Xenopus laevis mesd.S (LRP chaperone MESD)

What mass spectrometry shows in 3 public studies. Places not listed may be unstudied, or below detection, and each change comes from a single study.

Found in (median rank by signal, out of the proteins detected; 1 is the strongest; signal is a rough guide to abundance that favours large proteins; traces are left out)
oocytes: rank 2900 of 5100 (1 study)

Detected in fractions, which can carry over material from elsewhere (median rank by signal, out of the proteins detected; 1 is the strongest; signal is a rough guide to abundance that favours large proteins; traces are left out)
egg extract, sucrose gradient fraction: rank 350 of 2000 (1 study)

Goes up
Xenopus laevis A6-MCI kidney epithelial cells (inducible Multicilin) | dexamethasone (16 h) vs not induced | 1.5× (n=3)